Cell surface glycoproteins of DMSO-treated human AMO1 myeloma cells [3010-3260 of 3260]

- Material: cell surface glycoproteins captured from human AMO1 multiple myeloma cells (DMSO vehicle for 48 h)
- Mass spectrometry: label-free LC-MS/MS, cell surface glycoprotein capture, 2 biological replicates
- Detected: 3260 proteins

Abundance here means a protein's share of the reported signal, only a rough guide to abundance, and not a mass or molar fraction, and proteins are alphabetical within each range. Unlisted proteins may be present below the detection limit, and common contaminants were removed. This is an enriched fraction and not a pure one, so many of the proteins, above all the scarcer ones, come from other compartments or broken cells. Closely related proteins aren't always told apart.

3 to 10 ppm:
symbol	description	usual_location
ACSL1	Long-chain-fatty-acid--CoA ligase 1	mitochondrion and peroxisome
ACVR2A	Activin receptor type-2A	cell membrane
ANXA5	Annexin A5	
APBB1IP	Amyloid beta A4 precursor protein-binding family B member 1-interacting protein	cell membrane and cell projection
ATP6V1G1	V-type proton ATPase subunit G 1	apical cell membrane
ATPAF2	ATP synthase mitochondrial F1 complex assembly factor 2	mitochondrion
BCAS2	Pre-mRNA-splicing factor SPF27	nucleus and nucleolus
CAP1	Adenylyl cyclase-associated protein 1	cell membrane
CBR1	Carbonyl reductase [NADPH] 1	cytoplasm
CCDC22	Coiled-coil domain-containing protein 22	endosome and cytoplasm
CCPG1	Cell cycle progression protein 1	cytoplasmic granule membrane
CDK5RAP1	Mitochondrial tRNA methylthiotransferase CDK5RAP1	mitochondrion
CEP164	Centrosomal protein of 164 kDa	cytoplasm and cytoskeleton
CHUK	Inhibitor of nuclear factor kappa-B kinase subunit alpha	cytoplasm and nucleus
CLK3	Dual specificity protein kinase CLK3	nucleus and cytoplasm
CLP1	Polyribonucleotide 5'-hydroxyl-kinase Clp1	nucleus
CSK	Tyrosine-protein kinase CSK	cytoplasm and cell membrane
DCAF8	DDB1- and CUL4-associated factor 8	nucleus and cytoplasm
DDRGK1	DDRGK domain-containing protein 1	endoplasmic reticulum
DFFA	DNA fragmentation factor subunit alpha	cytoplasm
DHX35	Probable ATP-dependent RNA helicase DHX35	
DNAJB2	DnaJ homolog subfamily B member 2	cytoplasm and nucleus
DPP7	Dipeptidyl peptidase 2	lysosome and cytoplasmic vesicle
DUSP23	Dual specificity protein phosphatase 23	cytoplasm and cytosol
EFR3B	Protein EFR3 homolog B	cell membrane and cytoplasm
ETFDH	Electron transfer flavoprotein-ubiquinone oxidoreductase, mitochondrial	mitochondrion
EXOC6	Exocyst complex component 6	cytoplasm and perinuclear region
FAM20B	Glycosaminoglycan xylosylkinase	Golgi
FCSK	L-fucose kinase	
FGFR1	Fibroblast growth factor receptor 1	cell membrane and nucleus
FKBP2	Peptidyl-prolyl cis-trans isomerase FKBP2	endoplasmic reticulum
FOCAD	Focadhesin	cell junction and focal adhesion
GADD45GIP1	Large ribosomal subunit protein mL64	mitochondrion and nucleus
GET1	Guided entry of tail-anchored proteins factor 1	endoplasmic reticulum
GET3	ATPase GET3	cytoplasm and endoplasmic reticulum
GGCX	Vitamin K-dependent gamma-carboxylase	endoplasmic reticulum
GOLGA7	Golgin subfamily A member 7	Golgi
GPAT4	Glycerol-3-phosphate acyltransferase 4	endoplasmic reticulum
GTF2B	Transcription initiation factor IIB	nucleus and chromosome
HEATR3	HEAT repeat-containing protein 3	
HEXB	Beta-hexosaminidase subunit beta	lysosome and cytoplasmic vesicle
HGH1	Protein HGH1 homolog	
HSPA4	Heat shock 70 kDa protein 4	cytoplasm
KANSL2	KAT8 regulatory NSL complex subunit 2	nucleus and mitochondrion
LAMTOR2	Ragulator complex protein LAMTOR2	late endosome membrane and lysosome
LMLN	Leishmanolysin-like peptidase	cytoplasm and lipid droplet
MAP2K4	Dual specificity mitogen-activated protein kinase kinase 4	cytoplasm and nucleus
MAT2B	Methionine adenosyltransferase 2 subunit beta	
MED25	Mediator of RNA polymerase II transcription subunit 25	nucleus
MEMO1	Protein MEMO1	
MEN1	Menin	nucleus
MLST8	Target of rapamycin complex subunit LST8	lysosome and cytoplasm
MPG	DNA-3-methyladenine glycosylase	cytoplasm and mitochondrion
MRM3	rRNA methyltransferase 3, mitochondrial	mitochondrion
MRPL1	Large ribosomal subunit protein uL1m	mitochondrion
MRPS23	Small ribosomal subunit protein mS23	mitochondrion
MSI2/MSI1	RNA-binding protein Musashi homolog 2	cytoplasm
MX2	Interferon-induced GTP-binding protein Mx2	cytoplasm and nucleus
NAPA	Alpha-soluble NSF attachment protein	cell membrane
NAXE	NAD(P)H-hydrate epimerase	mitochondrion and secreted
NCKAP1	Nck-associated protein 1	cell membrane and cell projection
NELFA	Negative elongation factor A	nucleus
NOP53	Ribosome biogenesis protein NOP53	nucleus and nucleolus
NOTCH1	Neurogenic locus notch homolog protein 1	cell membrane and late endosome membrane
OGFOD3	2-oxoglutarate and iron-dependent oxygenase domain-containing protein 3	membrane
ORC1	Origin recognition complex subunit 1	nucleus
OSBPL3	Oxysterol-binding protein-related protein 3	endoplasmic reticulum and cytoplasm
PANX1	Pannexin-1	cell membrane and endoplasmic reticulum
PARN	Poly(A)-specific ribonuclease PARN	nucleus and cytoplasm
PLCG2	1-phosphatidylinositol 4,5-bisphosphate phosphodiesterase gamma-2	membrane raft
POLR1D	DNA-directed RNA polymerases I and III subunit RPAC2	
POLR1F	DNA-directed RNA polymerase I subunit RPA43	nucleus and nucleolus
PPID	Peptidyl-prolyl cis-trans isomerase D	cytoplasm and nucleus
PPP4C	Serine/threonine-protein phosphatase 4 catalytic subunit	cytoplasm and nucleus
PPTC7	Protein phosphatase PTC7 homolog	mitochondrion
PRKRA	Interferon-inducible double-stranded RNA-dependent protein kinase activator A	cytoplasm and perinuclear region
PRRC1	Protein PRRC1	Golgi and cytoplasm
PSMA2	Proteasome subunit alpha type-2	cytoplasm and nucleus
PSMB2	Proteasome subunit beta type-2	cytoplasm and nucleus
PSMB6	Proteasome subunit beta type-6	cytoplasm and nucleus
PSMB8	Proteasome subunit beta type-8	cytoplasm and nucleus
PSMG2	Proteasome assembly chaperone 2	nucleus
PUS7	Pseudouridylate synthase 7 homolog	nucleus
Q6ZSR9	Uncharacterized protein FLJ45252	
REEP5	Receptor expression-enhancing protein 5	endoplasmic reticulum and sarcoplasmic reticulum membrane
RNF2	E3 ubiquitin-protein ligase RING2	nucleus and cytoplasm
RTCA	RNA 3'-terminal phosphate cyclase	nucleus and nucleoplasm
RUFY3	Protein RUFY3	cytoplasm and endomembrane system
SACS	Sacsin	cytoplasm
SBF1	Myotubularin-related protein 5	cytoplasm and perinuclear region
SDHD	Succinate dehydrogenase [ubiquinone] cytochrome b small subunit, mitochondrial	mitochondrion
SEC22B	Vesicle-trafficking protein SEC22b	endoplasmic reticulum and Golgi
SIDT2	SID1 transmembrane family member 2	lysosome and cell membrane
SIRT3	NAD-dependent protein deacetylase sirtuin-3, mitochondrial	mitochondrion
SLC12A9	Solute carrier family 12 member 9	cell membrane and lysosome
SLC25A26	Mitochondrial S-adenosylmethionine carrier protein	mitochondrion
SLC30A5	Proton-coupled zinc antiporter SLC30A5	Golgi and cytoplasmic vesicle
SLC30A9	Proton-coupled zinc antiporter SLC30A9, mitochondrial	mitochondrion and nucleus
SLC9A6	Sodium/hydrogen exchanger 6	endosome membrane and recycling endosome membrane
SMAP2	Stromal membrane-associated protein 2	cytoplasm
SNAP23	Synaptosomal-associated protein 23	cell membrane and synapse
SPATS2	Spermatogenesis-associated serine-rich protein 2	cytoplasm
SRPK2	SRSF protein kinase 2	cytoplasm and nucleus
STX18	Syntaxin-18	endoplasmic reticulum and Golgi
SULT1A4/SULT1A3	Sulfotransferase 1A4	cytoplasm
TAF6	Transcription initiation factor TFIID subunit 6	nucleus
TENT2	Poly(A) RNA polymerase GLD2	cytoplasm and nucleus
THUMPD3	tRNA (guanine(6)-N(2))-methyltransferase THUMP3	cytoplasm
TMEM41A	Transmembrane protein 41A	membrane
TNFRSF10D	Tumor necrosis factor receptor superfamily member 10D	membrane
TOR1B	Torsin-1B	endoplasmic reticulum and nucleus
TPX2	Targeting protein for Xklp2	nucleus and cytoplasm
TRAFD1	TRAF-type zinc finger domain-containing protein 1	
TRMT1	tRNA (guanine(26)-N(2))-dimethyltransferase	mitochondrion and nucleus
TSR1	Pre-rRNA-processing protein TSR1 homolog	nucleus and nucleolus
TTC17	Tetratricopeptide repeat protein 17	cytoplasm and cell membrane
TTYH2	Protein tweety homolog 2	cell membrane
TUBGCP4	Gamma-tubulin complex component 4	cytoplasm and cytoskeleton
TYRO3	Tyrosine-protein kinase receptor TYRO3	cell membrane
U2AF2	Splicing factor U2AF 65 kDa subunit	nucleus
UFSP2	Ufm1-specific protease 2	endoplasmic reticulum and cytoplasm
VEZF1	Vascular endothelial zinc finger 1	nucleus
WDR55	WD repeat-containing protein 55	nucleus and nucleolus
WRNIP1	ATPase WRNIP1	nucleus and cytoplasm
WTAP	Pre-mRNA-splicing regulator WTAP	nucleus and nucleoplasm
ZZEF1	Zinc finger ZZ-type and EF-hand domain-containing protein 1	

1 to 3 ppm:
gene_name	name	usual_location
AAMP	Angio-associated migratory cell protein	cell membrane and cytoplasm
ABHD14B	Putative protein-lysine deacylase ABHD14B	cytoplasm and nucleus
ADA	Adenosine deaminase	cell membrane and cell junction
AFG2B	ATPase family gene 2 protein homolog B	cytoplasm and cytoskeleton
AGMAT	Guanidino acid hydrolase, mitochondrial	mitochondrion
AGO2	Protein argonaute-2	cytoplasm and p-body
ALG10B/ALG10	Dol-P-Glc:Glc(2)Man(9)GlcNAc(2)-PP-Dol alpha-1,2-glucosyltransferase	endoplasmic reticulum
APLP2	Amyloid beta precursor like protein 2	cell membrane and nucleus
ARHGDIA	Rho GDP-dissociation inhibitor 1	cytoplasm
ATRN	Attractin	cell membrane and secreted
BABAM2	BRISC and BRCA1-A complex member 2	cytoplasm and nucleus
BCR	Breakpoint cluster region protein	postsynaptic density and cell projection
BMP2K	BMP-2-inducible protein kinase	nucleus
C19orf25	UPF0449 protein C19orf25	
C3orf38	Uncharacterized protein C3orf38	
CAMSAP3	Calmodulin-regulated spectrin-associated protein 3	cytoplasm and cytoskeleton
CASP10	Caspase-10	
CDCA8	Borealin	nucleus and nucleolus
CGAS	Cyclic GMP-AMP synthase	nucleus and chromosome
CHST12	Carbohydrate sulfotransferase 12	Golgi
CIB1	Calcium and integrin-binding protein 1	membrane and cell membrane
CNNM2	Metal transporter CNNM2	cell membrane
COX11	Cytochrome c oxidase assembly protein COX11, mitochondrial	mitochondrion
CPT2	Carnitine O-palmitoyltransferase 2, mitochondrial	mitochondrion
CTDSPL2	CTD small phosphatase-like protein 2	
CWC25	Pre-mRNA-splicing factor CWC25 homolog	nucleus
CYRIB	CYFIP-related Rac1 interactor B	membrane and mitochondrion
DHX38	Pre-mRNA-splicing factor ATP-dependent RNA helicase PRP16	nucleus
DNAJC2	DnaJ homolog subfamily C member 2	nucleus and cytoplasm
DPY30	Protein dpy-30 homolog	nucleus and Golgi
ERCC5	DNA excision repair protein ERCC-5	nucleus and chromosome
ETHE1	Persulfide dioxygenase ETHE1, mitochondrial	cytoplasm and nucleus
FADS3	Fatty acid desaturase 3	endoplasmic reticulum
FBXO7	F-box only protein 7	cytoplasm and nucleus
GHDC	GH3 domain-containing protein	endoplasmic reticulum and nucleus
GIGYF2	GRB10-interacting GYF protein 2	
GMIP	GEM-interacting protein	
GNG7	Guanine nucleotide-binding protein G(I)/G(S)/G(O) subunit gamma-7	cell membrane
GNPAT	Dihydroxyacetone phosphate acyltransferase	peroxisome
GNPTAB	N-acetylglucosamine-1-phosphotransferase subunits alpha/beta	Golgi
GPR107	Protein GPR107	cell membrane and Golgi
HAUS6	HAUS augmin-like complex subunit 6	cytoplasm and cytoskeleton
HDAC3	Histone deacetylase 3	nucleus and chromosome
HELZ	Probable helicase with zinc finger domain	nucleus
HSPA14	Heat shock 70 kDa protein 14	cytoplasm and cytosol
INPP5K	Inositol polyphosphate 5-phosphatase K	endoplasmic reticulum and cytoplasm
IPO13	Importin-13	cytoplasm and nucleus
IQGAP3	Ras GTPase-activating-like protein IQGAP3	
KDM5A	Lysine-specific demethylase 5A	nucleus and nucleolus
KIAA0319L	Dyslexia-associated protein KIAA0319-like protein	cytoplasmic granule membrane and Golgi
KIF14	Kinesin-like protein KIF14	nucleus and cytoplasm
L1CAM	Neural cell adhesion molecule L1	cell membrane and cell projection
LARP1B	La-related protein 1B	
LIFR	Leukemia inhibitory factor receptor	cell membrane and secreted
LRRC14	Leucine-rich repeat-containing protein 14	cytoplasm
LZTFL1	Leucine zipper transcription factor-like protein 1	cytoplasm
MAGEB2	Melanoma-associated antigen B2	
MALT1	Mucosa-associated lymphoid tissue lymphoma translocation protein 1	cytoplasm and perinuclear region
MBD4	Methyl-CpG-binding domain protein 4	nucleus
MGA	MAX gene-associated protein	nucleus
MMAB	Corrinoid adenosyltransferase MMAB	mitochondrion
MPST	3-mercaptopyruvate sulfurtransferase	cytoplasm and mitochondrion
MRPL40	Large ribosomal subunit protein mL40	mitochondrion
MRPL55	Large ribosomal subunit protein mL55	mitochondrion
MTR	Methionine synthase	cytoplasm
NAGK	N-acetyl-D-glucosamine kinase	
NELFCD	Negative elongation factor C/D	nucleus
NRBP1	Nuclear receptor-binding protein	cytoplasm and cell cortex
NVL	Nuclear valosin-containing protein-like	nucleus and nucleoplasm
OCIAD2	OCIA domain-containing protein 2	endosome and mitochondrion
PEX14	Peroxisomal membrane protein PEX14	peroxisome
PGPEP1	Pyroglutamyl-peptidase 1	cytoplasm
PLXNB1	Plexin-B1	cell membrane and secreted
PNKP	Bifunctional polynucleotide phosphatase/kinase	nucleus and chromosome
POGLUT1	Protein O-glucosyltransferase 1	endoplasmic reticulum
PURA	Transcriptional activator protein Pur-alpha	nucleus
RAD23B	UV excision repair protein RAD23 homolog B	nucleus and cytoplasm
RBM15B	Putative RNA-binding protein 15B	nucleus and nucleoplasm
RBM27	RNA-binding protein 27	cytoplasm and nucleus
RBM6	RNA-binding protein 6	nucleus
RETSAT	All-trans-retinol 13,14-reductase	endoplasmic reticulum
RHBDD2	Rhomboid domain-containing protein 2	Golgi
RMDN3	Regulator of microtubule dynamics protein 3	mitochondrion and cytoplasm
RNPS1	RNA-binding protein with serine-rich domain 1	nucleus and cytoplasm
RPAP1	RNA polymerase II-associated protein 1	nucleus
RPRD1B	Regulation of nuclear pre-mRNA domain-containing protein 1B	nucleus
SEC24A	Protein transport protein Sec24A	cytoplasmic vesicle and copii-coated vesicle membrane
SEPTIN11	Septin-11	cytoplasm and cytoskeleton
SLC25A16	Solute carrier family 25 member 16	mitochondrion
SMG7	Nonsense-mediated mRNA decay factor SMG7	cytoplasm and nucleus
SNF8	Vacuolar-sorting protein SNF8	cytoplasm and endosome membrane
SPAG9	C-Jun-amino-terminal kinase-interacting protein 4	cytoplasm and perinuclear region
ST6GALNAC4	Alpha-N-acetyl-neuraminyl-2,3-beta-galactosyl-1,3-N-acetyl-galactosaminide alpha-2,6-sialyltransferase	Golgi
ST8SIA4	CMP-N-acetylneuraminate-poly-alpha-2,8-sialyltransferase	Golgi and secreted
STARD3	StAR-related lipid transfer protein 3	late endosome membrane
STX5	Syntaxin-5	endoplasmic reticulum and Golgi
SURF1	Surfeit locus protein 1	mitochondrion
TAFAZZIN	Tafazzin	mitochondrion and cytoplasm
TCF12	Transcription factor 12	nucleus
TEC	Tyrosine-protein kinase Tec	cytoplasm and cell membrane
TFCP2	Alpha-globin transcription factor CP2	nucleus
TGFBR1	TGF-beta receptor type-1	cell membrane and cell junction
TGFBR2	TGF-beta receptor type-2	cell membrane and membrane raft
THAP11	THAP domain-containing protein 11	nucleus and cytoplasm
TMEM117	Transmembrane protein 117	cell membrane
TMEM120A	Transmembrane protein 120A	cell membrane and nucleus
TMEM186	Transmembrane protein 186	mitochondrion
TMX4	Thioredoxin-related transmembrane protein 4	nucleus and endoplasmic reticulum
TNFSF9	Tumor necrosis factor ligand superfamily member 9	membrane
TONSL	Tonsoku-like protein	nucleus and chromosome
TUBB6	Tubulin beta-6 chain	cytoplasm and cytoskeleton
TXNDC15	Thioredoxin domain-containing protein 15	cell projection and cilium membrane
VPS33A	Vacuolar protein sorting-associated protein 33A	cytoplasmic vesicle and late endosome membrane
VPS37B	Vacuolar protein sorting-associated protein 37B	late endosome membrane
WDR91	WD repeat-containing protein 91	early endosome membrane and late endosome membrane
XPR1	Solute carrier family 53 member 1	cell membrane
XXYLT1	Xyloside xylosyltransferase 1	endoplasmic reticulum
YPEL5	Protein yippee-like 5	nucleus and cytoplasm
ZNF644	Zinc finger protein 644	nucleus
ZWILCH	Protein zwilch homolog	chromosome and centromere

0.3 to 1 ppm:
gene_name	description	usual_location
EXOG	Nuclease EXOG, mitochondrial	mitochondrion
KDELR2	ER lumen protein-retaining receptor 2	endoplasmic reticulum and Golgi
PAFAH1B2	Platelet-activating factor acetylhydrolase IB subunit alpha2	cytoplasm
SEC61G	Protein transport protein Sec61 subunit gamma	endoplasmic reticulum
VPS26C	Vacuolar protein sorting-associated protein 26C	endosome